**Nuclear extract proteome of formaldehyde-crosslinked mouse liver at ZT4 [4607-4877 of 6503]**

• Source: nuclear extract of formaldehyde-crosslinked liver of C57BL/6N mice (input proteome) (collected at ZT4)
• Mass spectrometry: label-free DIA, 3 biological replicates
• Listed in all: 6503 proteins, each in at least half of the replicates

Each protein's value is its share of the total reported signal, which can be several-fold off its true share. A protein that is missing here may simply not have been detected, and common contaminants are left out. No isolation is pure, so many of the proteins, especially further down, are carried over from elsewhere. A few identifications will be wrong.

• Nisch	9.1 ppm, usual location: cell membrane and cytoplasm
• Dapk2	9.1 ppm, usual location: cytoplasm and cytoplasmic vesicle
• Csnk1g3	9.1 ppm, usual location: cytoplasm
• Heca	9.1 ppm
• Eif1ad	9.1 ppm, usual location: nucleus
• Stub1	9.1 ppm, usual location: cytoplasm and nucleus
• Rbis	9.1 ppm, usual location: nucleus and nucleolus
• Elac2	9.1 ppm, usual location: mitochondrion and nucleus
• Pfas	9.1 ppm, usual location: cytoplasm
• Dpy19l1	9.1 ppm, usual location: endoplasmic reticulum
• Ubac1	9.1 ppm, usual location: cytoplasm
• Fdx2	9.1 ppm, usual location: mitochondrion
• Pdzd8	9.1 ppm, usual location: endoplasmic reticulum
• Tanc1	9.1 ppm, usual location: postsynaptic density
• Fnta	9.1 ppm
• Gemin5	9 ppm, usual location: nucleus and nucleoplasm
• Susd2	9 ppm, usual location: cell membrane
• Irs1	9 ppm, usual location: cytoplasm and nucleus
• Ints11	9 ppm, usual location: nucleus and cytoplasm
• Osbpl1a	9 ppm, usual location: late endosome
• Cebpg	9 ppm, usual location: nucleus
• Fyn	9 ppm, usual location: cytoplasm and nucleus
• Arfgap3	9 ppm, usual location: cytoplasm and Golgi
• Tomm6	9 ppm, usual location: mitochondrion
• Selenbp2	9 ppm, usual location: nucleus and cytoplasm
• Lpin2	9 ppm, usual location: nucleus and cytoplasm
• Dop1b	9 ppm, usual location: early endosome membrane and Golgi
• Arap3	9 ppm, usual location: cytoplasm and cell membrane
• Klc1	9 ppm, usual location: cell projection and growth cone
• Cbr3	9 ppm, usual location: cytoplasm
• Arhgef26	9 ppm
• Cyp3a16	8.9 ppm, usual location: endoplasmic reticulum and microsome membrane
• Ccser2	8.9 ppm, usual location: cytoplasm and cytoskeleton
• Sash1	8.9 ppm, usual location: cytoplasm
• Gigyf1	8.9 ppm
• Trappc11	8.9 ppm, usual location: Golgi
• Ccdc85c	8.9 ppm, usual location: cell junction and tight junction
• Slc22a28	8.9 ppm
• Ecd	8.9 ppm, usual location: cytoplasm and nucleus
• Fam104a	8.9 ppm
• Eaf1	8.9 ppm, usual location: nucleus and cajal body
• Top3b	8.9 ppm
• Wnk1	8.9 ppm, usual location: cytoplasm and nucleus
• Mterf3	8.9 ppm, usual location: mitochondrion
• Serpine2	8.9 ppm, usual location: secreted and extracellular space
• Ubash3a	8.9 ppm, usual location: cytoplasm and nucleus
• Rpa1	8.9 ppm, usual location: nucleus and pml body
• Spen	8.9 ppm, usual location: nucleus
• Lrrc8d	8.9 ppm, usual location: cell membrane and endoplasmic reticulum
• Isoc2b	8.8 ppm, usual location: cytoplasm and nucleus
• Ubac2	8.8 ppm, usual location: endoplasmic reticulum
• Nav2	8.8 ppm
• Tada3	8.8 ppm, usual location: nucleus
• Arid4b	8.8 ppm, usual location: nucleus
• Nrbf2	8.8 ppm, usual location: nucleus and cytoplasm
• Brd7	8.8 ppm, usual location: nucleus and chromosome
• Igkv10-96	8.8 ppm
• Asap2	8.8 ppm, usual location: cytoplasm and Golgi
• Atg2b	8.8 ppm, usual location: preautophagosomal structure membrane and lipid droplet
• Cdk18	8.8 ppm
• Rhob	8.8 ppm, usual location: late endosome membrane and cell membrane
• Bcl10	8.8 ppm, usual location: cytoplasm and membrane raft
• Sowahc	8.8 ppm
• Ift81	8.8 ppm, usual location: cell projection and cilium
• Lrg1	8.8 ppm
• Itih3	8.8 ppm, usual location: secreted
• Ptprk	8.8 ppm, usual location: membrane
• Nelfe	8.8 ppm, usual location: nucleus and chromosome
• Rp2	8.8 ppm, usual location: cell membrane and cell projection
• Epm2a	8.8 ppm, usual location: cytoplasm and endoplasmic reticulum
• Tmem131	8.8 ppm, usual location: membrane
• Acyp1	8.7 ppm
• Col5a2	8.7 ppm, usual location: secreted and extracellular space
• Mical3	8.7 ppm, usual location: cytoplasm and cell cortex
• Rsrp1	8.7 ppm, usual location: nucleus
• Mybpc3	8.7 ppm
• Spty2d1	8.7 ppm, usual location: nucleus and nucleolus
• Golga7	8.7 ppm, usual location: Golgi
• Znf318	8.7 ppm, usual location: nucleus
• Znf280c	8.7 ppm, usual location: nucleus
• Pold1	8.7 ppm, usual location: nucleus
• Bin3	8.7 ppm, usual location: cytoplasm and cytoskeleton
• Golph3	8.7 ppm, usual location: Golgi and mitochondrion
• Kin	8.7 ppm, usual location: nucleus and cytoplasm
• Pld4	8.7 ppm, usual location: endoplasmic reticulum and Golgi
• Sos1	8.7 ppm
• RtcA	8.7 ppm, usual location: nucleus and nucleoplasm
• Pex7	8.7 ppm, usual location: cytoplasm and cytosol
• Sipa1	8.7 ppm, usual location: nucleus and cytoplasm
• Chd1l	8.7 ppm, usual location: nucleus and chromosome
• Cacul1	8.7 ppm
• Rrp36	8.7 ppm, usual location: nucleus and nucleolus
• Jpt2	8.7 ppm, usual location: cytoplasm and nucleus
• Rassf7	8.7 ppm, usual location: cytoplasm and cytoskeleton
• Polg2	8.7 ppm, usual location: mitochondrion
• Mt-Cyb	8.7 ppm, usual location: mitochondrion
• Necap2	8.7 ppm, usual location: cytoplasmic vesicle and clathrin-coated vesicle membrane
• Asap1	8.7 ppm, usual location: cytoplasm and membrane
• Abhd16a	8.6 ppm, usual location: membrane
• Syvn1	8.6 ppm, usual location: endoplasmic reticulum
• Pak4	8.6 ppm, usual location: cytoplasm
• Pi4kb	8.6 ppm, usual location: endomembrane system and mitochondrion
• Kifbp	8.6 ppm, usual location: cytoplasm and cytoskeleton
• Snx21	8.6 ppm, usual location: cytoplasmic vesicle membrane and early endosome membrane
• N4bp2l1	8.6 ppm
• Ncald	8.6 ppm
• Kti12	8.6 ppm
• Selenoh	8.6 ppm
• Ppan	8.6 ppm, usual location: nucleus and nucleolus
• Washc3	8.6 ppm, usual location: early endosome
• Med1	8.6 ppm, usual location: nucleus
• 5730455P16Rik	8.6 ppm
• F10	8.6 ppm, usual location: secreted
• Uqcc2	8.6 ppm, usual location: mitochondrion
• Max	8.6 ppm, usual location: nucleus and cell projection
• Hycc1	8.6 ppm, usual location: cytoplasm and cytosol
• Clasp1	8.6 ppm, usual location: cytoplasm and cytoskeleton
• Ttc7a	8.6 ppm, usual location: cytoplasm and cell membrane
• Mau2	8.5 ppm, usual location: nucleus and nucleoplasm
• Ago1	8.5 ppm, usual location: cytoplasm and p-body
• Cbx8	8.5 ppm, usual location: nucleus and chromosome
• Adcy8	8.5 ppm, usual location: cell membrane and basolateral cell membrane
• Vamp4	8.5 ppm, usual location: Golgi
• Foxred1	8.5 ppm, usual location: mitochondrion
• Sp3	8.5 ppm, usual location: nucleus and pml body
• Cep170	8.5 ppm, usual location: cytoplasm and cytoskeleton
• Nubp1	8.5 ppm, usual location: cytoplasm and nucleus
• Nectin1	8.5 ppm, usual location: cell membrane and cell junction
• Arl3	8.5 ppm, usual location: Golgi and cytoplasm
• Rfc5	8.5 ppm, usual location: nucleus
• Engase	8.5 ppm, usual location: cytoplasm and cytosol
• Vti1a	8.5 ppm, usual location: Golgi
• Ppp1r18	8.5 ppm, usual location: cytoplasm and cytoskeleton
• Spout1	8.5 ppm, usual location: cytoplasm and cytoskeleton
• Enoph1	8.5 ppm, usual location: cytoplasm and nucleus
• Card19	8.5 ppm, usual location: endoplasmic reticulum and mitochondrion
• Sik3	8.5 ppm, usual location: cytoplasm
• Pacs1	8.5 ppm, usual location: Golgi
• Med15	8.5 ppm, usual location: cytoplasm and nucleus
• Rcn3	8.5 ppm, usual location: endoplasmic reticulum
• Slc38a10	8.5 ppm, usual location: membrane
• Map3k20	8.5 ppm, usual location: cytoplasm and nucleus
• Ces1c	8.5 ppm, usual location: endoplasmic reticulum
• Cdk6	8.5 ppm, usual location: cytoplasm and nucleus
• Eif4e3	8.5 ppm
• Rabl6	8.5 ppm, usual location: nucleus and cytoplasm
• Trit1	8.5 ppm, usual location: mitochondrion and cytoplasm
• Lratd2	8.5 ppm
• Fam25a	8.4 ppm
• Prr12	8.4 ppm, usual location: nucleus and postsynaptic density
• Steep1	8.4 ppm, usual location: cytoplasm and endoplasmic reticulum
• Rapgef4	8.4 ppm, usual location: cytoplasm and membrane
• Chuk	8.4 ppm, usual location: cytoplasm and nucleus
• Scamp2	8.4 ppm, usual location: Golgi and recycling endosome membrane
• Pex12	8.4 ppm, usual location: peroxisome
• Lancl2	8.4 ppm, usual location: nucleus and cytoplasm
• Pald1	8.4 ppm, usual location: cytoplasm and cytosol
• Zbtb7b	8.4 ppm, usual location: nucleus
• Arid2	8.4 ppm, usual location: nucleus
• Dnajb9	8.4 ppm, usual location: endoplasmic reticulum
• Tcirg1	8.4 ppm
• Upp2	8.4 ppm
• Mylk3/Mylk4/Mylk2	8.3 ppm, usual location: cytoplasm
• Ngrn	8.3 ppm, usual location: nucleus and secreted
• Cdc42ep2	8.3 ppm, usual location: endomembrane system and cytoplasm
• Pip4k2b	8.3 ppm, usual location: endoplasmic reticulum and cell membrane
• Ahr	8.3 ppm, usual location: cytoplasm and nucleus
• Rbm15b	8.3 ppm, usual location: nucleus and nucleoplasm
• Nudt9	8.3 ppm, usual location: mitochondrion
• Ca1	8.3 ppm, usual location: cytoplasm
• Cert1	8.3 ppm, usual location: cytoplasm and Golgi
• Hmbox1	8.3 ppm, usual location: nucleus and cytoplasm
• Rpl39	8.3 ppm, usual location: cytoplasm
• Dock1	8.3 ppm, usual location: cytoplasm and membrane
• Dnaja4	8.3 ppm, usual location: membrane
• Ttc7b	8.3 ppm, usual location: cytoplasm and cytosol
• Stx2	8.3 ppm, usual location: membrane
• Abraxas1	8.3 ppm, usual location: nucleus
• Fndc3b	8.3 ppm, usual location: membrane
• Map7d1	8.3 ppm, usual location: cytoplasm and cytoskeleton
• Pik3c3	8.3 ppm, usual location: midbody and late endosome
• Adprh	8.3 ppm
• Cfd	8.3 ppm, usual location: secreted
• Vps72	8.3 ppm, usual location: nucleus
• Nfkb2	8.3 ppm, usual location: nucleus and cytoplasm
• Aifm2	8.3 ppm, usual location: lipid droplet and cell membrane
• Tmem9	8.3 ppm, usual location: lysosome and late endosome membrane
• Ifih1	8.3 ppm, usual location: cytoplasm and nucleus
• Ctps1	8.3 ppm, usual location: cytoplasm and cytosol
• Adgrl2	8.3 ppm, usual location: postsynaptic cell membrane
• Tsen34	8.2 ppm, usual location: nucleus and nucleolus
• Man2c1	8.2 ppm, usual location: cytoplasm
• Znf687	8.2 ppm, usual location: cytoplasm and nucleus
• Surf6	8.2 ppm, usual location: nucleus and nucleoplasm
• Hk3	8.2 ppm
• Cnn2	8.2 ppm
• Rnf10	8.2 ppm, usual location: cytoplasm and nucleus
• Cers6	8.2 ppm, usual location: endoplasmic reticulum
• Btaf1	8.2 ppm
• Gtf3c2	8.2 ppm, usual location: nucleus
• Stard8	8.2 ppm, usual location: cell junction and focal adhesion
• Anks1a	8.2 ppm, usual location: cytoplasm and cell projection
• Exosc2	8.2 ppm, usual location: cytoplasm and nucleus
• Rgs10	8.1 ppm, usual location: cytoplasm and cytosol
• Rnf25	8.1 ppm, usual location: cytoplasm
• Rrp8	8.1 ppm, usual location: nucleus and nucleolus
• Fam8a1	8.1 ppm
• St6gal1	8.1 ppm, usual location: Golgi and secreted
• Mtrf1	8.1 ppm, usual location: mitochondrion
• Ngp	8.1 ppm, usual location: secreted and cytoplasmic granule
• Ccz1	8.1 ppm, usual location: lysosome
• Usp3	8.1 ppm, usual location: nucleus and cytoplasm
• Senp3	8.1 ppm, usual location: nucleus and nucleolus
• Slc4a10	8.1 ppm, usual location: basolateral cell membrane and apical cell membrane
• Sde2	8.1 ppm, usual location: nucleus and cytoplasm
• Rpp30	8.1 ppm, usual location: nucleus and nucleolus
• Mapkapk3	8.1 ppm, usual location: nucleus and cytoplasm
• Nucb2	8.1 ppm, usual location: cytoplasm and perikaryon
• Carmil1	8.1 ppm, usual location: cytoplasm and cytoskeleton
• Rif1	8.1 ppm, usual location: nucleus and chromosome
• Itgav	8.1 ppm, usual location: cell membrane and cell junction
• Fadd	8 ppm, usual location: cytoplasm
• Ppm1k	8 ppm, usual location: mitochondrion
• Clock	8 ppm, usual location: nucleus and cytoplasm
• Rab17	8 ppm, usual location: recycling endosome membrane and melanosome
• H2-Ab1	8 ppm, usual location: membrane
• Ltv1	8 ppm
• C4bpa	8 ppm, usual location: secreted
• Mup3	8 ppm, usual location: secreted
• Mlkl	8 ppm, usual location: cytoplasm and cell membrane
• Ywhah	8 ppm, usual location: cytoplasm
• Limd2	8 ppm, usual location: cytoplasm and nucleus
• Zmynd11	8 ppm, usual location: nucleus and chromosome
• Unc45a	8 ppm, usual location: cytoplasm and perinuclear region
• Necap1	8 ppm, usual location: cytoplasmic vesicle and clathrin-coated vesicle membrane
• Phf14	8 ppm, usual location: nucleus and chromosome
• Kat7	8 ppm, usual location: nucleus and chromosome
• Trim12c	8 ppm
• Aagab	8 ppm, usual location: cytoplasm and cytosol
• Prr14	8 ppm, usual location: chromosome and nucleus
• Ing5	8 ppm, usual location: nucleus and chromosome
• St3gal1	7.9 ppm, usual location: Golgi and secreted
• Prkdc	7.9 ppm, usual location: nucleus and nucleolus
• Maz	7.9 ppm, usual location: nucleus
• Nr2c1	7.9 ppm, usual location: nucleus and pml body
• Smpd1	7.9 ppm, usual location: lysosome and lipid droplet
• Sp110	7.9 ppm, usual location: nucleus
• Tap1	7.9 ppm, usual location: endoplasmic reticulum
• Mib2	7.9 ppm, usual location: cytoplasm and endosome
• Ube2o	7.9 ppm, usual location: cytoplasm and nucleus
• Rictor	7.9 ppm, usual location: cell membrane and endoplasmic reticulum
• Map3k3	7.9 ppm
• Ehbp1	7.9 ppm, usual location: cytoplasm and membrane
• C8a	7.9 ppm, usual location: secreted and target cell membrane
• Riok3	7.9 ppm, usual location: cytoplasm
• Jmjd1c	7.9 ppm, usual location: nucleus
• Dock6	7.8 ppm, usual location: cytoplasm and perinuclear region
• Pkn2	7.8 ppm, usual location: cytoplasm and nucleus
• Niban1	7.8 ppm, usual location: cytoplasm and membrane
• F11r	7.8 ppm, usual location: cell junction and tight junction
• Abcb4	7.8 ppm, usual location: cell membrane and apical cell membrane
• Eif2b1	7.8 ppm, usual location: cytoplasm and cytosol
• Hdac3	7.8 ppm, usual location: nucleus and chromosome
• Slc25a17	7.8 ppm, usual location: cytoplasm and peroxisome
• Tsc2	7.8 ppm, usual location: lysosome and cytoplasm
• Adgre5	7.8 ppm, usual location: cell membrane and secreted
• Kdelr2	7.8 ppm, usual location: endoplasmic reticulum and Golgi
• Afap1l2	7.8 ppm, usual location: cytoplasm
• Nek9	7.8 ppm, usual location: cytoplasm and nucleus
• Arhgap23	7.8 ppm
• Ear6	7.8 ppm